**Protein content of human MV4-11 acute myeloid leukemia cells after vehicle treatment (rows 1–479 of 6714)**

MV4-11 is a human acute myeloid leukemia cell line of monocytic character. Here the cells were kept in serum-free medium and given only DMSO vehicle, first for 5 hours and then for 2 more hours. They serve as the untreated reference in a study of targeted protein degraders and a bifunctional compound that binds both FKBP12 and BRD4. Whole cells were lysed in SDS and analysed by label-free data-independent acquisition mass spectrometry.

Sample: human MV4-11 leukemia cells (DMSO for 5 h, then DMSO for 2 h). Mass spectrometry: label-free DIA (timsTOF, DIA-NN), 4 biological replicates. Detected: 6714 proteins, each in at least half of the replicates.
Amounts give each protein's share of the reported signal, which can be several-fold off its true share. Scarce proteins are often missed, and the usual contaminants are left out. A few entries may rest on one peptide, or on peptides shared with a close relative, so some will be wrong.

  Histone H4 (H4C1); 1.5%
  Actin, cytoplasmic 1 (ACTB/ACTG1); 1.2%
  Histone H2B type 1-K (H2BC12/H2BC5/H2BC4/…); 1.1%
  Glyceraldehyde-3-phosphate dehydrogenase (GAPDH); 0.82%
  Histone H2A.Z (H2AZ1/H2AZ2); 0.77%
  Histone H3-7 (H3-7); 0.72%
  Lysozyme C (LYZ); 0.7%
  Heat shock protein HSP 90-beta (HSP90AB1); 0.67%
  Histone H2A type 2-B (H2AC21); 0.66%
  Profilin-1 (PFN1); 0.65%
  Histone H1.5 (H1-5); 0.54%
  Histone H1.4 (H1-4); 0.5%
  Histone H2A type 1-D (H2AC7); 0.49%
  Eukaryotic initiation factor 4A-I (EIF4A1); 0.46%
  Heat shock cognate 71 kDa protein (HSPA8); 0.46%
  L-lactate dehydrogenase A chain (LDHA); 0.46%
  Small ribosomal subunit protein uS4 (RPS9); 0.45%
  Alpha-enolase (ENO1); 0.45%
  Tubulin beta chain (TUBB); 0.45%
  Tubulin alpha-4A chain (TUBA4A); 0.42%
  Peptidyl-prolyl cis-trans isomerase A (PPIA); 0.4%
  Elongation factor 2 (EEF2); 0.4%
  Moesin (MSN); 0.39%
  Heterogeneous nuclear ribonucleoproteins C1/C2 (HNRNPC); 0.39%
  ADP/ATP translocase 2 (SLC25A5); 0.38%
  L-lactate dehydrogenase B chain (LDHB); 0.37%
  Fructose-bisphosphate aldolase A (ALDOA); 0.36%
  Large ribosomal subunit protein uL15 (RPL27A); 0.35%
  Tubulin alpha-1A chain (TUBA1A); 0.34%
  10 kDa heat shock protein, mitochondrial (HSPE1); 0.32%
  Serine/arginine-rich splicing factor 3 (SRSF3); 0.31%
  ATP-dependent RNA helicase A (DHX9); 0.31%
  Thioredoxin-dependent peroxide reductase, mitochondrial (PRDX3); 0.3%
  Vimentin (VIM); 0.3%
  Galectin-1 (LGALS1); 0.29%
  GTP-binding nuclear protein Ran (RAN); 0.29%
  Endoplasmic reticulum resident protein 29 (ERP29); 0.29%
  ATP synthase F(1) complex subunit beta, mitochondrial (ATP5F1B); 0.28%
  Transgelin-2 (TAGLN2); 0.28%
  Large ribosomal subunit protein eL6 (RPL6); 0.27%
  Macrophage migration inhibitory factor (MIF); 0.27%
  Heterogeneous nuclear ribonucleoproteins A2/B1 (HNRNPA2B1); 0.27%
  Small ribosomal subunit protein uS9 (RPS16); 0.27%
  Chloride intracellular channel protein 1 (CLIC1); 0.27%
  Small ribosomal subunit protein uS3 (RPS3); 0.26%
  Small ribosomal subunit protein uS2 (RPSA); 0.25%
  Malate dehydrogenase, mitochondrial (MDH2); 0.25%
  Elongation factor 1-alpha 1 (EEF1A1/EEF1A1P5); 0.25%
  Adenylyl cyclase-associated protein 1 (CAP1); 0.25%
  Heterogeneous nuclear ribonucleoprotein U (HNRNPU); 0.24%
  Large ribosomal subunit protein uL4 (RPL4); 0.24%
  ATP synthase F(1) complex subunit alpha, mitochondrial (ATP5F1A); 0.24%
  Ras-related protein Rab-10 (RAB10); 0.24%
  Large ribosomal subunit protein uL30 (RPL7); 0.24%
  Protein disulfide-isomerase (P4HB); 0.24%
  Endoplasmic reticulum chaperone BiP (HSPA5); 0.24%
  Ribonuclease inhibitor (RNH1); 0.23%
  Heat shock protein HSP 90-alpha (HSP90AA1); 0.23%
  Peroxiredoxin-1 (PRDX1); 0.23%
  Small ribosomal subunit protein uS13 (RPS18); 0.22%
  Large ribosomal subunit protein uL24 (RPL26); 0.21%
  Peptidyl-prolyl cis-trans isomerase B (PPIB); 0.21%
  Coronin-1A (CORO1A); 0.2%
  Large ribosomal subunit protein eL22 (RPL22); 0.2%
  Triosephosphate isomerase (TPI1); 0.2%
  Endoplasmin (HSP90B1); 0.19%
  Annexin A6 (ANXA6); 0.19%
  Xaa-Pro aminopeptidase 3 (XPNPEP3); 0.19%
  Putative heat shock protein HSP 90-alpha A4 (HSP90AA4P); 0.19%
  Phosphoglycerate kinase 1 (PGK1); 0.19%
  Large ribosomal subunit protein P2 (RPLP2); 0.19%
  Solute carrier family 25 member 3 (SLC25A3); 0.19%
  Stress-70 protein, mitochondrial (HSPA9); 0.19%
  Small ribosomal subunit protein eS6 (RPS6); 0.19%
  Fatty acid-binding protein 5 (FABP5); 0.19%
  Ubiquitin-ribosomal protein eS31 fusion protein (RPS27A); 0.19%
  Heterogeneous nuclear ribonucleoprotein K (HNRNPK); 0.18%
  Nucleolin (NCL); 0.18%
  Stathmin (STMN1); 0.18%
  Glucose-6-phosphate isomerase (GPI); 0.18%
  Purine nucleoside phosphorylase (PNP); 0.18%
  Small ribosomal subunit protein eS25 (RPS25); 0.18%
  Spliceosome RNA helicase DDX39B (DDX39B); 0.18%
  Plastin-2 (LCP1); 0.18%
  Core histone macro-H2A.1 (MACROH2A1); 0.17%
  14-3-3 protein epsilon (YWHAE); 0.17%
  T-complex protein 1 subunit theta (CCT8); 0.17%
  Nucleoside diphosphate kinase A (NME1); 0.17%
  Large ribosomal subunit protein eL14 (RPL14); 0.16%
  Large ribosomal subunit protein eL13 (RPL13); 0.16%
  Large ribosomal subunit protein uL11 (RPL12); 0.16%
  Small ribosomal subunit protein RACK1 (RACK1); 0.16%
  Small ribosomal subunit protein uS11 (RPS14); 0.16%
  Beta-actin-like protein 2 (ACTBL2); 0.16%
  Myosin-9 (MYH9); 0.16%
  Protein S100-A4 (S100A4); 0.16%
  Rho GDP-dissociation inhibitor 2 (ARHGDIB); 0.15%
  Macrophage-capping protein (CAPG); 0.15%
  60 kDa heat shock protein, mitochondrial (HSPD1); 0.15%
  Heterogeneous nuclear ribonucleoprotein M (HNRNPM); 0.15%
  Dolichyl-diphosphooligosaccharide--protein glycosyltransferase 48 kDa subunit (DDOST); 0.15%
  T-complex protein 1 subunit gamma (CCT3); 0.15%
  Heterogeneous nuclear ribonucleoprotein D0 (HNRNPD); 0.15%
  Fatty acid synthase (FASN); 0.15%
  Small ribosomal subunit protein eS4, X isoform (RPS4X); 0.15%
  Pyruvate kinase PKM (PKM); 0.14%
  Small ribosomal subunit protein uS8 (RPS15A); 0.14%
  Small ribosomal subunit protein eS1 (RPS3A); 0.14%
  Small ribosomal subunit protein eS12 (RPS12); 0.14%
  Large ribosomal subunit protein uL5 (RPL11); 0.14%
  Isocitrate dehydrogenase [NADP], mitochondrial (IDH2); 0.14%
  Peroxiredoxin-2 (PRDX2); 0.14%
  Polypyrimidine tract-binding protein 1 (PTBP1); 0.14%
  Malate dehydrogenase, cytoplasmic (MDH1); 0.14%
  Large ribosomal subunit protein eL31 (RPL31); 0.14%
  Large ribosomal subunit protein uL3 (RPL3); 0.14%
  Large ribosomal subunit protein eL20 (RPL18A); 0.14%
  Serine/arginine-rich splicing factor 7 (SRSF7); 0.14%
  Rab GDP dissociation inhibitor beta (GDI2); 0.13%
  Small ribosomal subunit protein eS8 (RPS8); 0.13%
  Guanine nucleotide-binding protein G(i) subunit alpha-2 (GNAI2); 0.13%
  Phosphoglycerate mutase 1 (PGAM1); 0.13%
  Protein disulfide-isomerase A3 (PDIA3); 0.13%
  Large ribosomal subunit protein eL24 (RPL24); 0.13%
  Cytochrome c oxidase subunit 2 (MT-CO2); 0.13%
  X-ray repair cross-complementing protein 5 (XRCC5); 0.13%
  Small ribosomal subunit protein uS17 (RPS11); 0.13%
  Ras-related protein Rab-7a (RAB7A); 0.12%
  Small ribosomal subunit protein uS15 (RPS13); 0.12%
  Ras-related protein Rab-5C (RAB5C); 0.12%
  Large ribosomal subunit protein eL15 (RPL15); 0.12%
  Adenylate kinase 2, mitochondrial (AK2); 0.12%
  Cathepsin D (CTSD); 0.12%
  Transitional endoplasmic reticulum ATPase (VCP); 0.12%
  Glutathione S-transferase P (GSTP1); 0.12%
  Small nuclear ribonucleoprotein E (SNRPE); 0.12%
  Large ribosomal subunit protein eL27 (RPL27); 0.12%
  Large ribosomal subunit protein uL16 (RPL10); 0.12%
  Lamin-B1 (LMNB1); 0.12%
  Elongation factor 1-gamma (EEF1G); 0.12%
  Small ribosomal subunit protein eS10 (RPS10); 0.12%
  Small nuclear ribonucleoprotein-associated proteins B and B' (SNRPB); 0.12%
  Serine/arginine-rich splicing factor 6 (SRSF6); 0.12%
  Actin-related protein 3 (ACTR3); 0.12%
  Large ribosomal subunit protein uL10 (RPLP0); 0.12%
  Histone H1.2 (H1-2); 0.12%
  Poly(rC)-binding protein 1 (PCBP1); 0.11%
  Small ribosomal subunit protein uS5 (RPS2); 0.11%
  Small nuclear ribonucleoprotein Sm D3 (SNRPD3); 0.11%
  Large ribosomal subunit protein eL8 (RPL7A); 0.11%
  Clathrin heavy chain 1 (CLTC); 0.11%
  Nucleoside diphosphate kinase B (NME2); 0.11%
  Ras-related protein Rab-14 (RAB14); 0.11%
  Actin-related protein 2/3 complex subunit 4 (ARPC4); 0.11%
  Myosin regulatory light chain 12B (MYL12B/MYL12A); 0.11%
  F-actin-capping protein subunit alpha-1 (CAPZA1); 0.11%
  Protein disulfide-isomerase A6 (PDIA6); 0.11%
  Signal recognition particle 14 kDa protein (SRP14); 0.11%
  Gelsolin (GSN); 0.11%
  Delta(3,5)-Delta(2,4)-dienoyl-CoA isomerase, mitochondrial (ECH1); 0.11%
  Eukaryotic translation initiation factor 5A-1 (EIF5A); 0.11%
  Phosphatidylethanolamine-binding protein 1 (PEBP1); 0.11%
  Acyl-CoA-binding protein (DBI); 0.11%
  Alpha-actinin-4 (ACTN4); 0.11%
  Guanine nucleotide-binding protein subunit beta-4 (GNB4); 0.11%
  Tubulin beta-4B chain (TUBB4B); 0.11%
  Nucleophosmin (NPM1); 0.11%
  Heterogeneous nuclear ribonucleoprotein Q (SYNCRIP); 0.11%
  Large ribosomal subunit protein uL2 (RPL8); 0.1%
  Putative histone H2B type 2-C (H2BC20P/H2BC19P); 0.1%
  High mobility group protein B1 (HMGB1); 0.1%
  Staphylococcal nuclease domain-containing protein 1 (SND1); 0.1%
  Cofilin-1 (CFL1); 0.1%
  Stress-induced-phosphoprotein 1 (STIP1); 0.1%
  X-ray repair cross-complementing protein 6 (XRCC6); 0.1%
  RNA-binding protein FUS (FUS); 0.1%
  ATP synthase F(0) complex subunit f, mitochondrial (ATP5MF); 0.1%
  RNA-binding motif protein, X chromosome (RBMX); 0.1%
  Annexin A2 (ANXA2); 0.1%
  DNA-dependent protein kinase catalytic subunit (PRKDC); 0.1%
  Elongation factor 1-delta (EEF1D); 0.1%
  Peroxiredoxin-6 (PRDX6); 0.1%
  Calnexin (CANX); 0.1%
  T-complex protein 1 subunit beta (CCT2); 0.1%
  Polyadenylate-binding protein 1 (PABPC1); 0.099%
  Small ubiquitin-related modifier 3 (SUMO3); 0.098%
  ATP synthase peripheral stalk subunit OSCP, mitochondrial (ATP5PO); 0.098%
  Small ribosomal subunit protein eS19 (RPS19); 0.098%
  Large ribosomal subunit protein eL34 (RPL34); 0.098%
  Large ribosomal subunit protein eL18 (RPL18); 0.097%
  Transferrin receptor protein 1 (TFRC); 0.097%
  Integrin beta-2 (ITGB2); 0.097%
  Large ribosomal subunit protein uL1 (RPL10A); 0.097%
  Actin-related protein 2 (ACTR2); 0.097%
  Transketolase (TKT); 0.096%
  6-phosphogluconate dehydrogenase, decarboxylating (PGD); 0.096%
  Transcription intermediary factor 1-beta (TRIM28); 0.096%
  Myosin light polypeptide 6 (MYL6); 0.095%
  Large ribosomal subunit protein uL29 (RPL35); 0.094%
  Transaldolase (TALDO1); 0.093%
  Platelet-activating factor acetylhydrolase IB subunit alpha2 (PAFAH1B2); 0.093%
  T-complex protein 1 subunit alpha (TCP1); 0.092%
  Far upstream element-binding protein 2 (KHSRP); 0.092%
  Apoptosis regulator BAX (BAX); 0.092%
  Cytochrome c oxidase subunit 4 isoform 1, mitochondrial (COX4I1); 0.091%
  Guanine nucleotide-binding protein subunit alpha-13 (GNA13); 0.091%
  Transmembrane protease serine 13 (TMPRSS13); 0.091%
  Citrate synthase, mitochondrial (CS); 0.09%
  Glutathione S-transferase omega-1 (GSTO1); 0.09%
  Small ribosomal subunit protein eS7 (RPS7); 0.09%
  WD repeat-containing protein 1 (WDR1); 0.089%
  Actin-related protein 2/3 complex subunit 3 (ARPC3); 0.089%
  Y-box-binding protein 3 (YBX3); 0.089%
  6-phosphogluconolactonase (PGLS); 0.088%
  SERPINE1 mRNA-binding protein 1 (SERBP1); 0.088%
  Tyrosine-protein phosphatase non-receptor type 6 (PTPN6); 0.087%
  ADP-ribosylation factor 5 (ARF5); 0.087%
  Prelamin-A/C (LMNA); 0.087%
  Annexin A5 (ANXA5); 0.086%
  Leukotriene C4 synthase (LTC4S); 0.085%
  Vesicle-associated membrane protein 8 (VAMP8); 0.085%
  Spermidine synthase (SRM); 0.085%
  Non-selective voltage-gated ion channel VDAC1 (VDAC1); 0.085%
  Heterogeneous nuclear ribonucleoprotein A1 (HNRNPA1); 0.085%
  Elongation factor 1-beta (EEF1B2); 0.085%
  Splicing factor U2AF 65 kDa subunit (U2AF2); 0.085%
  Parkinson disease protein 7 (PARK7); 0.084%
  Unconventional myosin-Ig (MYO1G); 0.084%
  Interleukin enhancer-binding factor 2 (ILF2); 0.083%
  Thymosin beta-4 (TMSB4X); 0.083%
  Large ribosomal subunit protein uL18 (RPL5); 0.083%
  T-complex protein 1 subunit delta (CCT4); 0.083%
  Heat shock protein 75 kDa, mitochondrial (TRAP1); 0.083%
  Small ribosomal subunit protein eS17 (RPS17); 0.082%
  Actin-related protein 2/3 complex subunit 1B (ARPC1B); 0.082%
  Heat shock 70 kDa protein 1A (HSPA1A/HSPA1B); 0.081%
  Interleukin enhancer-binding factor 3 (ILF3); 0.079%
  Serine/arginine-rich splicing factor 2 (SRSF2); 0.079%
  Cytochrome c (CYCS); 0.078%
  5'-3' exonuclease PLD3 (PLD3); 0.077%
  Small ribosomal subunit protein eS26 (RPS26); 0.077%
  Myeloid-derived growth factor (MYDGF); 0.077%
  PDZ and LIM domain protein 1 (PDLIM1); 0.077%
  Talin-1 (TLN1); 0.077%
  Adenine phosphoribosyltransferase (APRT); 0.077%
  Large ribosomal subunit protein uL22 (RPL17); 0.076%
  Proliferation-associated protein 2G4 (PA2G4); 0.076%
  Small ribosomal subunit protein uS19 (RPS15); 0.076%
  Neuroblast differentiation-associated protein AHNAK (AHNAK); 0.075%
  Actin-related protein 2/3 complex subunit 5 (ARPC5); 0.075%
  Elongation factor Tu, mitochondrial (TUFM); 0.075%
  Catalase (CAT); 0.075%
  Aflatoxin B1 aldehyde reductase member 2 (AKR7A2); 0.075%
  Adenosylhomocysteinase (AHCY); 0.075%
  UMP-CMP kinase (CMPK1); 0.074%
  Acetyl-CoA acetyltransferase, cytosolic (ACAT2); 0.074%
  ATP-citrate synthase (ACLY); 0.074%
  RuvB-like 1 (RUVBL1); 0.074%
  Large ribosomal subunit protein uL23 (RPL23A); 0.073%
  rRNA 2'-O-methyltransferase fibrillarin (FBL); 0.073%
  Acidic leucine-rich nuclear phosphoprotein 32 family member A (ANP32A); 0.073%
  SUMO-conjugating enzyme UBC9 (UBE2I); 0.073%
  Peptidyl-prolyl cis-trans isomerase FKBP1A (FKBP1A); 0.072%
  T-complex protein 1 subunit zeta (CCT6A); 0.072%
  Large ribosomal subunit protein eL21 (RPL21); 0.071%
  Proliferating cell nuclear antigen (PCNA); 0.071%
  Liver carboxylesterase 1 (CES1); 0.071%
  Non-POU domain-containing octamer-binding protein (NONO); 0.07%
  Stathmin-2 (STMN2); 0.07%
  Neutral alpha-glucosidase AB (GANAB); 0.07%
  Small ribosomal subunit protein eS24 (RPS24); 0.07%
  Large ribosomal subunit protein uL13 (RPL13A); 0.07%
  Small ribosomal subunit protein eS21 (RPS21); 0.07%
  Ras-related protein Rap-1A (RAP1A); 0.07%
  Tropomyosin alpha-3 chain (TPM3); 0.069%
  Non-selective voltage-gated ion channel VDAC3 (VDAC3); 0.069%
  Large ribosomal subunit protein eL33 (RPL35A); 0.069%
  Surfeit locus protein 4 (SURF4); 0.069%
  Glycogen phosphorylase, muscle form (PYGM); 0.069%
  Small ribosomal subunit protein uS10 (RPS20); 0.069%
  Probable ATP-dependent RNA helicase DDX17 (DDX17); 0.068%
  Prohibitin 1 (PHB1); 0.067%
  Choline transporter-like protein 1 (SLC44A1); 0.067%
  Chitinase-3-like protein 1 (CHI3L1); 0.067%
  Dolichyl-diphosphooligosaccharide--protein glycosyltransferase subunit 1 (RPN1); 0.067%
  F-actin-capping protein subunit beta (CAPZB); 0.066%
  Eukaryotic translation initiation factor 3 subunit B (EIF3B); 0.066%
  Ubiquitin-like FUBI-ribosomal protein eS30 fusion protein (FAU); 0.066%
  Eukaryotic translation initiation factor 3 subunit A (EIF3A); 0.066%
  Small nuclear ribonucleoprotein Sm D2 (SNRPD2); 0.066%
  Trifunctional enzyme subunit beta, mitochondrial (HADHB); 0.065%
  Serine/threonine-protein phosphatase 2A 65 kDa regulatory subunit A alpha isoform (PPP2R1A); 0.065%
  Filamin-A (FLNA); 0.065%
  Ubiquitin-like modifier-activating enzyme 1 (UBA1); 0.065%
  Alpha-actinin-1 (ACTN1); 0.065%
  Actin-related protein 2/3 complex subunit 2 (ARPC2); 0.065%
  14-3-3 protein theta (YWHAQ); 0.065%
  UTP--glucose-1-phosphate uridylyltransferase (UGP2); 0.064%
  RNA-binding Raly-like protein (RALYL); 0.064%
  Large ribosomal subunit protein eL28 (RPL28); 0.064%
  Prohibitin-2 (PHB2); 0.064%
  Isoleucine--tRNA ligase, cytoplasmic (IARS1); 0.063%
  Activated RNA polymerase II transcriptional coactivator p15 (SUB1); 0.063%
  Small COPII coat GTPase SAR1A (SAR1A); 0.063%
  Cytochrome b-c1 complex subunit 9 (UQCR10); 0.063%
  Obg-like ATPase 1 (OLA1); 0.063%
  Adapter SH3BGRL (SH3BGRL); 0.063%
  Trifunctional enzyme subunit alpha, mitochondrial (HADHA); 0.063%
  Small ribosomal subunit protein uS12 (RPS23); 0.063%
  Heterochromatin protein 1-binding protein 3 (HP1BP3); 0.063%
  ATP synthase peripheral stalk subunit b, mitochondrial (ATP5PB); 0.062%
  Inorganic pyrophosphatase (PPA1); 0.062%
  Large ribosomal subunit protein eL36 (RPL36); 0.061%
  Aspartate--tRNA ligase, cytoplasmic (DARS1); 0.061%
  Calreticulin (CALR); 0.061%
  Proteasome activator complex subunit 1 (PSME1); 0.061%
  Zinc finger protein 324A (ZNF324); 0.061%
  Large ribosomal subunit protein bL12m (MRPL12); 0.061%
  Cathepsin G (CTSG); 0.061%
  Splicing factor, proline- and glutamine-rich (SFPQ); 0.06%
  Eukaryotic translation initiation factor 3 subunit C-like protein (EIF3CL/EIF3C); 0.06%
  Eukaryotic peptide chain release factor subunit 1 (ETF1); 0.06%
  T-complex protein 1 subunit epsilon (CCT5); 0.06%
  Programmed cell death protein 4 (PDCD4); 0.06%
  Poly [ADP-ribose] polymerase 1 (PARP1); 0.06%
  Eukaryotic translation initiation factor 3 subunit G (EIF3G); 0.06%
  14-3-3 protein gamma (YWHAG); 0.059%
  Proteasome subunit alpha type-2 (PSMA2); 0.059%
  Cytochrome c oxidase subunit 5B, mitochondrial (COX5B); 0.059%
  Ubiquilin-1 (UBQLN1); 0.059%
  Protein CutA (CUTA); 0.058%
  Dihydropyrimidinase-related protein 2 (DPYSL2); 0.058%
  DNA polymerase delta catalytic subunit (POLD1); 0.058%
  Heterogeneous nuclear ribonucleoprotein H (HNRNPH1); 0.058%
  Peroxiredoxin-5, mitochondrial (PRDX5); 0.057%
  Importin subunit beta-1 (KPNB1); 0.057%
  Procollagen galactosyltransferase 1 (COLGALT1); 0.057%
  Glutamate dehydrogenase 1, mitochondrial (GLUD1); 0.057%
  Ras-related protein Rab-11B (RAB11B); 0.057%
  Dolichyl-diphosphooligosaccharide--protein glycosyltransferase subunit 2 (RPN2); 0.056%
  Matrin-3 (MATR3); 0.056%
  Small ribosomal subunit protein uS14 (RPS29); 0.056%
  Histone H3.3 (H3-3A); 0.056%
  Ras-related C3 botulinum toxin substrate 2 (RAC2); 0.056%
  Protein RCC2 (RCC2); 0.056%
  Integrin alpha-L (ITGAL); 0.056%
  Ras-related C3 botulinum toxin substrate 1 (RAC1); 0.055%
  Non-selective voltage-gated ion channel VDAC2 (VDAC2); 0.055%
  SH3 domain-binding glutamic acid-rich-like protein 3 (SH3BGRL3); 0.055%
  Thioredoxin (TXN); 0.055%
  CYFIP-related Rac1 interactor B (CYRIB); 0.055%
  Probable ATP-dependent RNA helicase DDX6 (DDX6); 0.055%
  ELAV-like protein 1 (ELAVL1); 0.055%
  Glucose-6-phosphate 1-dehydrogenase (G6PD); 0.054%
  D-dopachrome decarboxylase (DDT); 0.054%
  Heterogeneous nuclear ribonucleoprotein A/B (HNRNPAB); 0.054%
  Transforming protein RhoA (RHOA); 0.054%
  High mobility group protein B2 (HMGB2); 0.054%
  ATPase GET3 (GET3); 0.054%
  Lamina-associated polypeptide 2, isoforms beta/gamma (TMPO); 0.054%
  ATP-dependent RNA helicase DDX39A (DDX39A); 0.054%
  Fumarylacetoacetase (FAH); 0.053%
  Poly(rC)-binding protein 2 (PCBP2); 0.053%
  Large ribosomal subunit protein eL29 (RPL29); 0.053%
  ATP-dependent RNA helicase DDX3X (DDX3X); 0.053%
  Farnesyl pyrophosphate synthase (FDPS); 0.053%
  Eukaryotic translation initiation factor 2 subunit 3 (EIF2S3); 0.053%
  KH domain-containing, RNA-binding, signal transduction-associated protein 1 (KHDRBS1); 0.053%
  DDB1- and CUL4-associated factor 10 (DCAF10); 0.052%
  Glutathione peroxidase 1 (GPX1); 0.052%
  Programmed cell death protein 5 (PDCD5); 0.052%
  Large ribosomal subunit protein uL14 (RPL23); 0.051%
  Azurocidin (AZU1); 0.051%
  L-xylulose reductase (DCXR); 0.051%
  Dynamin-2 (DNM2); 0.051%
  Ras-related protein Rab-3D (RAB3D); 0.051%
  Ras-related protein Rab-2A (RAB2A); 0.051%
  Platelet-activating factor acetylhydrolase IB subunit alpha1 (PAFAH1B3); 0.051%
  Tricarboxylate transport protein, mitochondrial (SLC25A1); 0.051%
  Thioredoxin-like protein 1 (TXNL1); 0.051%
  Cytosol aminopeptidase (LAP3); 0.051%
  FACT complex subunit SSRP1 (SSRP1); 0.051%
  Splicing factor 3B subunit 3 (SF3B3); 0.051%
  Histone deacetylase 2 (HDAC2); 0.051%
  ATP synthase peripheral stalk subunit d, mitochondrial (ATP5PD); 0.05%
  Proteasome subunit alpha type-6 (PSMA6); 0.05%
  Acidic leucine-rich nuclear phosphoprotein 32 family member B (ANP32B); 0.05%
  Threonine--tRNA ligase 1, cytoplasmic (TARS1); 0.05%
  T-complex protein 1 subunit eta (CCT7); 0.05%
  Large ribosomal subunit protein P1 (RPLP1); 0.05%
  Ubiquitin-conjugating enzyme E2 N (UBE2N); 0.05%
  Transcription elongation factor A protein 1 (TCEA1); 0.05%
  Solute carrier family 12 member 7 (SLC12A7); 0.049%
  Cytochrome c oxidase subunit 5A, mitochondrial (COX5A); 0.049%
  Large ribosomal subunit protein uL6 (RPL9); 0.049%
  Hsp90 co-chaperone Cdc37 (CDC37); 0.049%
  ATP synthase F(1) complex subunit delta, mitochondrial (ATP5F1D); 0.049%
  Rho GTPase-activating protein 1 (ARHGAP1); 0.049%
  Proteasome activator complex subunit 2 (PSME2); 0.049%
  Guanine nucleotide-binding protein G(I)/G(S)/G(T) subunit beta-2 (GNB2); 0.049%
  Sideroflexin-3 (SFXN3); 0.048%
  Proteasome subunit beta type-6 (PSMB6); 0.048%
  Eukaryotic translation initiation factor 3 subunit K (EIF3K); 0.048%
  Heterogeneous nuclear ribonucleoprotein L (HNRNPL); 0.048%
  ADP-ribosylation factor 1 (ARF1); 0.048%
  Putative protein-lysine deacylase ABHD14B (ABHD14B); 0.048%
  ADP/ATP translocase 3 (SLC25A6); 0.048%
  Deoxynucleoside triphosphate triphosphohydrolase SAMHD1 (SAMHD1); 0.048%
  B-cell receptor-associated protein 31 (BCAP31); 0.048%
  Ras-related protein Rab-6A (RAB6A); 0.048%
  Bifunctional purine biosynthesis protein ATIC (ATIC); 0.048%
  Eukaryotic translation initiation factor 6 (EIF6); 0.047%
  Lysosome-associated membrane glycoprotein 1 (LAMP1); 0.047%
  Deoxyuridine 5'-triphosphate nucleotidohydrolase, mitochondrial (DUT); 0.047%
  Caprin-1 (CAPRIN1); 0.047%
  Exportin-2 (CSE1L); 0.047%
  Small ribosomal subunit protein eS28 (RPS28); 0.047%
  Proteasome subunit beta type-2 (PSMB2); 0.047%
  Cytotoxic granule associated RNA binding protein TIA1 (TIA1); 0.047%
  Serine/arginine-rich splicing factor 1 (SRSF1); 0.046%
  Glucosidase 2 subunit beta (PRKCSH); 0.046%
  Methionine adenosyltransferase 2 subunit beta (MAT2B); 0.046%
  Leucine-rich repeat-containing protein 59 (LRRC59); 0.046%
  14-3-3 protein zeta/delta (YWHAZ); 0.046%
  Isopentenyl-diphosphate Delta-isomerase 1 (IDI1); 0.046%
  Putative small nuclear ribonucleoprotein G-like protein 15 (SNRPGP15/SNRPG); 0.046%
  T-complex protein 1 subunit zeta-2 (CCT6B); 0.046%
  Proteasome subunit alpha type-4 (PSMA4); 0.046%
  Electron transfer flavoprotein subunit alpha, mitochondrial (ETFA); 0.046%
  Splicing factor 1 (SF1); 0.046%
  Sodium/potassium-transporting ATPase subunit alpha-1 (ATP1A1); 0.045%
  Erlin-2 (ERLIN2); 0.045%
  Proteasome activator complex subunit 3 (PSME3); 0.045%
  Serine/threonine-protein kinase PAK 2 (PAK2); 0.045%
  Leucine-rich PPR motif-containing protein, mitochondrial (LRPPRC); 0.045%
  Transmembrane emp24 domain-containing protein 9 (TMED9); 0.045%
  Growth factor receptor-bound protein 2 (GRB2); 0.045%
  Rho GTPase-activating protein 4 (ARHGAP4); 0.045%
  Nuclear transport factor 2 (NUTF2); 0.044%
  Heat shock protein 105 kDa (HSPH1); 0.044%
  Glia maturation factor gamma (GMFG); 0.044%
  Coatomer subunit alpha (COPA); 0.044%
  Cytosolic non-specific dipeptidase (CNDP2); 0.044%
  Acylamino-acid-releasing enzyme (APEH); 0.044%
  Protein SET (SET); 0.044%
  RuvB-like 2 (RUVBL2); 0.043%
  Transformer-2 protein homolog beta (TRA2B); 0.043%
  Hematopoietic lineage cell-specific protein (HCLS1); 0.043%
  Transmembrane emp24 domain-containing protein 10 (TMED10); 0.043%
  Microsomal glutathione S-transferase 2 (MGST2); 0.043%
  Very-long-chain 3-oxoacyl-CoA reductase (HSD17B12); 0.043%
  Nucleolar RNA helicase 2 (DDX21); 0.043%
  PC4 and SFRS1-interacting protein (PSIP1); 0.043%
  Galactokinase (GALK1); 0.043%
  Serine/threonine-protein phosphatase PP1-alpha catalytic subunit (PPP1CA); 0.042%
  Heat shock protein beta-1 (HSPB1); 0.042%
  Sterol-4-alpha-carboxylate 3-dehydrogenase, decarboxylating (NSDHL); 0.042%
  Splicing factor U2AF 35 kDa subunit (U2AF1); 0.042%
  Ubiquitin-conjugating enzyme E2 variant 2 (UBE2V2); 0.042%
  DNA replication licensing factor MCM5 (MCM5); 0.042%
  ATP synthase F(0) complex subunit g, mitochondrial (ATP5MG); 0.042%
  C-1-tetrahydrofolate synthase, cytoplasmic (MTHFD1); 0.042%
  Ras GTPase-activating-like protein IQGAP1 (IQGAP1); 0.042%
  Pyruvate dehydrogenase E1 component subunit alpha, somatic form, mitochondrial (PDHA1); 0.042%
  Ubiquitin-fold modifier 1 (UFM1); 0.042%
  Insulin-like growth factor 2 mRNA-binding protein 2 (IGF2BP2); 0.041%
  Hypoxia up-regulated protein 1 (HYOU1); 0.041%
  Ras-related protein Rab-18 (RAB18); 0.041%
  Hsc70-interacting protein (ST13); 0.041%
  Homeobox protein cut-like 1 (CUX1); 0.041%
  Very long-chain specific acyl-CoA dehydrogenase, mitochondrial (ACADVL); 0.041%
  Rho GDP-dissociation inhibitor 1 (ARHGDIA); 0.041%
  Ribonuclease T2 (RNASET2); 0.041%
  Splicing factor 3B subunit 2 (SF3B2); 0.041%
  U1 small nuclear ribonucleoprotein 70 kDa (SNRNP70); 0.041%
  Tyrosine-protein kinase HCK (HCK); 0.041%
  Leukosialin (SPN); 0.041%
  Galectin-9 (LGALS9); 0.04%
  Dolichyl-diphosphooligosaccharide--protein glycosyltransferase subunit DAD1 (DAD1); 0.04%

Histones, actin, glycolytic enzymes, chaperones and ribosomal proteins dominate the top of the list, as expected for a fast-growing cultured cell. Lysozyme ranks among the most abundant proteins, consistent with the line's monocytic character.